# mukF – Chromosome partition protein MukF, Escherichia coli

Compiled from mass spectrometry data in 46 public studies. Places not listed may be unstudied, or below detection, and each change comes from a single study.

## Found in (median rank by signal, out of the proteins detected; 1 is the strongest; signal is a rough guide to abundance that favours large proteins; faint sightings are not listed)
- cultured cells (Escherichia coli with Escherichia virus T7); #450 of 2700 (1 study)
- cultured cells (Escherichia coli with Piromyces finnis); #860 of 1600 (1 study)
- cultured cells; #980 of 2000 (39 studies, middle half 730 to 1200)
- cultured cells (Escherichia coli with Escherichia phage hildybeyeler); #1300 of 2400 (1 study)
- biofilm; #1500 of 2400 (1 study)

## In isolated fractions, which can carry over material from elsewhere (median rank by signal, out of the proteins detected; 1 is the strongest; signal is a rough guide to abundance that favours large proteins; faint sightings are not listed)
- cultured cells, 20S particles; #240 of 1100 (1 study)
- cultured cells, membrane vesicles; #300 of 1500 (1 study)
- cultured cells, membrane vesicles, gradient fraction 8; #350 of 2000 (1 study)
- cultured cells, membrane vesicles, gradient fraction 10; #270 of 1100 (1 study)
- cultured cells, 30S ribosomal particles; #270 of 1000 (1 study)
- cultured cells, membrane vesicles, gradient fraction 7; #460 of 2000 (1 study)
- cultured cells, membrane vesicles, gradient fraction 11; #470 of 1900 (1 study)
- cultured cells, membranes; #520 of 2000 (1 study)
- cultured cells, membrane vesicles, gradient fraction 6; #580 of 2000 (1 study)

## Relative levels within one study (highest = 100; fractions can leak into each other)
- fractions of cultured cells: membrane vesicles, gradient fraction 8 100, membrane vesicles 96, membrane vesicles, gradient fraction 10 78, membrane vesicles, gradient fraction 7 75, down to membrane vesicles, gradient fraction 3 39

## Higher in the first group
- Escherichia coli K-12 cells growing in LB; 90 min outgrowth vs stationary phase (0 min): 3.4x (n=2)
- Escherichia coli K-12 MG1655 cells grown in Gutnick minimal medium and nitrogen-starved for 24 h; sdsR deletion vs wild type: 1.6x (n=3)
- Escherichia coli K-12 MG1655 cells grown in Gutnick minimal medium and nitrogen-starved for 24 h; hfq deletion vs wild type: 2.2x (n=3)
- Escherichia coli BW25113 cells grown in M9 minimal medium; glucose plus casamino acids vs glucose only, argR deletion: 1.6x (n=3)
- human SNU-C5 colorectal cancer cells; EPEC-1 infection (2 h) vs uninfected: 13x (n=2)
- human SNU-C5 colorectal cancer cells; EPEC-2 infection (2 h) vs uninfected: 9.4x (n=2)
- human SNU-C5 colorectal cancer cells; EPEC-1 TirAA infection (2 h) vs uninfected: 14x (n=2)

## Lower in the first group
- Escherichia coli K-12 cells; norvaline added vs no addition, editing-deficient IleRS with clpB deletion: 1.7x (n=4)
- Escherichia coli K-12 cells; norvaline added vs no addition, editing-deficient IleRS: 1.5x (n=4)
- Escherichia coli K-12 MG1655 cultures; 5x rnpA49 amplification vs rnpA49 parent, both at 40 C: 1.5x (n=2)